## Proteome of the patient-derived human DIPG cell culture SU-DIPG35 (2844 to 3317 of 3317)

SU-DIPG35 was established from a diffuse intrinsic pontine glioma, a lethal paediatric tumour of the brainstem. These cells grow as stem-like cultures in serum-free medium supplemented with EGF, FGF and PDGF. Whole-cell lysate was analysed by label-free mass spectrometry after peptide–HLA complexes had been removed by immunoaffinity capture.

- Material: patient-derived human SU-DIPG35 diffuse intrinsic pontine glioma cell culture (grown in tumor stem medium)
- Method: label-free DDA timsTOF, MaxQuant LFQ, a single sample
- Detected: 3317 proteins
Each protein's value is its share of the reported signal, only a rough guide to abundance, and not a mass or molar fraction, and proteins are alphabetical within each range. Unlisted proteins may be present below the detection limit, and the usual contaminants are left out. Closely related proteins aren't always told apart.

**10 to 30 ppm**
- AAMP
- ABCC4
- ABCD4
- ABHD14B
- ABRAXAS2
- ACOT8
- ACTR1B
- ADD2
- AFDN
- AFG3L2
- AGFG1
- AIDA
- AKAP12
- AKAP8L
- AKR1C1
- AKR1C3
- AKT3
- ALDH4A1
- ALG11
- ALG9
- ANAPC7
- ANTXR1
- AP1S2
- APPL1
- ARF5
- ARFGAP3
- ARFGEF2
- ARHGAP35
- ARHGEF12
- ARID1B
- ARMCX2
- ARVCF
- ASCC2
- ASMTL
- ASRGL1
- ASTN1
- ATF7IP
- ATG9A
- ATP9A
- ATPAF1
- BCKDHB
- BCS1L
- BIRC6
- BORCS5
- BRD3
- BRD7
- CAB39
- CACNA2D1
- CAMK1D
- CAMK2G
- CAMSAP2
- CCDC134
- CD2AP
- CD59
- CDC42BPB
- CDK9
- CDV3
- CEBPZ
- CEND1
- CEP44
- CHD2/CHD1
- CHP1
- CLCN3
- CLIP2
- CLUH
- CNRIP1
- COA1
- COG2
- COG3
- COG5
- COG7
- COL18A1
- COQ8B
- CPD
- CPT1A
- CPT1C
- CRELD1
- CST3
- CTCF
- CUL1
- CUL4A
- CXADR
- CYRIA
- DDX52
- DFFA
- DGKA
- DHPS
- DHX16
- DIMT1
- DIP2B
- DIP2C
- DNAAF5
- DNAJC13
- DNAJC3
- DNAJC9
- DOCK10
- DPY19L3
- DRAP1
- DTX3L
- DUS3L
- EDEM3
- EEFSEC
- EHD4
- EIPR1
- ELAC2
- ELP4
- EML4
- EPB41
- EPB41L3
- EPM2AIP1
- EPS15
- ERCC4
- ERI1
- ERMP1
- EXOC6B
- EXOC7
- EXOSC3
- EXOSC7
- FAF1
- FAM20B
- FDX2
- FIBP
- FKBP14
- FLII
- FOCAD
- GALNS
- GATAD2A
- GATD1
- GBF1
- GET4
- GGCX
- GLRX5
- GLS
- GNPNAT1
- GOLGA3
- GOLGA5
- GOLPH3
- GPHN
- GPRC5B
- GPSM1
- GRAMD1A
- GRIA4
- GSE1
- GSPT2
- GSTM3
- GTF2H1
- GTF3C2
- GTF3C4
- HCCS
- HDDC2
- HEATR1
- HEBP1
- HOOK3
- HS2ST1
- IDE
- IGSF3
- IKBKG
- IMP4
- INTS2
- INTS9
- ITGB8
- ITPR1
- KANK1
- KCTD12
- KDM3A
- KIAA2013
- KIF1A
- KIF2A
- KIF3A
- KIF3B
- KIF4A
- KPNA4
- KRT19
- LACTB2
- LAMC1
- LANCL2
- LARP4
- LCMT1
- LEMD3
- LGALSL
- LMAN1
- LMBRD1
- LONP2
- LPIN1
- LPP
- LRRC41
- LRRFIP1
- LRSAM1
- LYAR
- MAD1L1
- MAGED4
- MAN1B1
- MAN2B2
- MAP2K3
- MAP2K4
- MAPK9
- MAPRE2
- MAPRE3
- MAPT
- MARCHF5
- MCAT
- MCCC1
- MDN1
- ME3
- MEAK7
- MED12
- MED14
- MED15
- MED23
- MED24
- MED4
- METTL3
- MFN2
- MMS19
- MOSPD2
- MRPS21
- MRPS6
- MTARC1
- MTCL3
- MTHFD2
- MTMR6
- MTMR9
- MTR
- MYADM
- MYO18A
- MYO1C
- NAA25
- NARS2
- NAXD
- NDUFAF1
- NFIC
- NID1
- NOC3L
- NOC4L
- NOTCH2
- NR2F1
- NSA2
- NUDCD2
- NUDT12
- NXN
- OS9
- OSGEPL1
- PACS1
- PAK1
- PALM
- PAM
- PAPOLA
- PARD3
- PARN
- PCCA
- PCDH7
- PCID2
- PCIF1
- PDHX
- PDPR
- PDXDC1
- PGP
- PHF2
- PIGT
- PIK3C2A
- PIK3R4
- PIP4K2B
- PITPNA
- PITRM1
- PLCB1
- POFUT2
- POGLUT2
- POLB
- POLD1
- POLG2
- POLR2C
- POLR3A
- POMK
- PPAT
- PPIP5K2
- PPM1E
- PPM1F
- PPP1R21
- PPP2R5E
- PRR36
- PRRC2B
- PSME4
- PSMG1
- PTGR1
- PTGR3
- PTN
- PTPRD
- PUS1
- PXN
- RAB4A
- RAB6B
- RABEP1
- RABL3
- RALGAPB
- RANBP9
- RAP1GDS1
- RBM33
- RBM42
- RBPJ
- RCL1
- RDH13
- REPIN1
- RETSAT
- RFTN2
- RGL2
- RIF1
- RNF25
- RPIA
- RRM2B
- RSF1
- RUSF1
- SACS
- SAMHD1
- SAP30
- SCAF1
- SCAMP2
- SCFD2
- SCYL1
- SCYL2
- SEC23IP
- SEH1L
- SELENOO
- SEPTIN3
- SEPTIN8
- SETDB1
- SF3B5
- SFSWAP
- SIRT2
- SLC44A2
- SLC4A7
- SMYD3
- SNAP91
- SNCB
- SNX9
- SORL1
- SOX21
- SPTBN2
- SPTLC2
- SRGAP2/SRGAP2B/SRGAP2C
- SRR
- STAM2
- STAT2
- STX16
- STX4
- STX5
- SUZ12
- SV2A
- SYNE2
- SYVN1
- TCAF1
- TDP1
- TFB2M
- TFIP11
- THNSL1
- THOC1
- THOC6
- TIGAR
- TIMM29
- TIMM9
- TMEM106B
- TMEM11
- TMEM186
- TMEM209
- TMEM87A
- TMLHE
- TMOD2
- TMTC4
- TPD52
- TRAF6
- TRIM24
- TRIM33
- TRMT11
- TRMT1L
- TRRAP
- TSC22D4
- TSG101
- TSN
- UBA3
- UBE2O
- UBE2R2
- UBE3A
- USE1
- USP11
- USP22
- USP24
- USP47
- USP48
- UTP14A/UTP14C
- UTRN
- VEZF1
- VPS18
- VPS28
- VPS33A
- VPS35L
- VPS36
- VPS53
- WASHC5
- WASL
- WDFY1
- WDR12
- WDR13
- WDR91
- WNK1
- WRNIP1
- XPNPEP3
- YES1
- ZC3H18
- ZC3HAV1L
- ZKSCAN1
- ZMYM3
- ZMYND11
- ZNF24
- ZNF316
- ZNF362
- ZNF428
- ZNF629

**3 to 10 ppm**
- ACAD11
- ADA
- AGT
- ANXA2/ANXA2P2
- ARHGEF11
- ATP8A1
- BAIAP2
- BID
- CBS
- CCDC88A
- CLYBL
- CPS1
- DOCK1
- DST
- ECHDC1
- EHD3
- EML3
- ERC1
- FANCI
- HAGH
- HEXIM1
- HTT
- IRF2BP2
- KLC4
- MARK3
- MBLAC2
- MECR
- MEGF8
- MYO5A
- NIBAN1
- NOSIP
- P4HA2
- PI4KA
- PIN4
- PPFIBP1
- PPP6R3
- PREP
- PREX1
- PUS7
- RNF213
- SCLY
- SEC61A2
- SH3BP4
- SLC4A10
- TAGLN3
- TBC1D24
- TCF20
- TJP2
- TLN2
- TPM1
- TPPP
- TRAPPC6B
- TRIM2
- TRIO
- UCK2
- VPS50
- WDR37

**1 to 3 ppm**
- HOMER3